Slc11a1, Natural resistance-associated macrophage protein 1, Mus musculus [P41251]

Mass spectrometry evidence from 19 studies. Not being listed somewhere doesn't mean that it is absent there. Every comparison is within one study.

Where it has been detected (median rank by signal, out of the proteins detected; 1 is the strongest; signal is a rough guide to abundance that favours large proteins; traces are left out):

- splenic red pulp macrophages  rank 2600 of 6400 (1 study)
- N9 microglia  rank 2600 of 6300 (1 study)
- peritoneal macrophages  rank 3300 of 6800 (1 study)
- preosteoclasts  rank 3500 of 5600 (1 study)
- gonadal white adipocytes  rank 4200 of 7600 (1 study)
- bone marrow-derived macrophages  rank 4000 of 6300 (4 studies, 3600 to 4900)
- IMG microglial cells  rank 4600 of 8100 (1 study)
- cultured microglia  rank 4400 of 7000 (1 study)
- BV-2 cells  rank 4800 of 8100 (1 study)
- spinal cord macrophages  rank 5300 of 8400 (1 study)

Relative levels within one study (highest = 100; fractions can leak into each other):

- fractions of 4T1 cells: small extracellular vesicles 100, motile vesicles 43, large extracellular vesicles 30, blebbisomes 4, down to 2800 g pellet 4

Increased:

- Compound 27 Elovl1 inhibitor (7 days) vs vehicle — membrane fraction of bone marrow cells from INR leukemic mice co-cultured with bone marrow endothelial cells — 2.6× (n=3)
- LPS (24 h) vs untreated, wild type — bone marrow-derived macrophages from mice — quantified only in WT LPS 24h (n=3)
- 8 weeks high-fat diet vs 8 weeks regular chow — epididymal visceral white adipose tissue of mice — quantified only in HFD 8 wk (n=5)
- 4 weeks high-fat diet then 4 weeks chow vs 8 weeks regular chow — epididymal visceral white adipose tissue of mice — quantified only in HFD then chow (n=5)
- LPS (24 h) vs untreated, in wild type cells — immortalized adult-derived mouse microglial (IMG) cells — 2.2× (n=3)
- LPS (24 h) vs untreated, in Kdm5b knockout cells — immortalized adult-derived mouse microglial (IMG) cells — 1.6× (n=3)
- LPS (100 ng/ml, 24 h) vs untrained — macrophages differentiated in culture from mouse Hoxb8 progenitors with M-CSF — 2.3× (n=4)
- LPS vs untreated, in ROSA control knockout cells — RAW264.7-Dox-Cas9 mouse macrophage cells with Cas9 induced by doxycycline — 2.5× (n=3)
- cold (5 °C) vs thermoneutral (30 °C), 3 weeks — subcutaneous white adipose tissue of male C57BL/6J mice — 3.6× (n=5)

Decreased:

- CCDC134 knockout vs control sgRen — Hoxb8-immortalized myeloid progenitors from C57BL/6 mice differentiated into macrophages in culture — 1.5× (n=4)

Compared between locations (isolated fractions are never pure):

- MoVes vs small EVs — extracellular vesicles from mouse 4T1 breast cancer cells — 2× lower (n=3)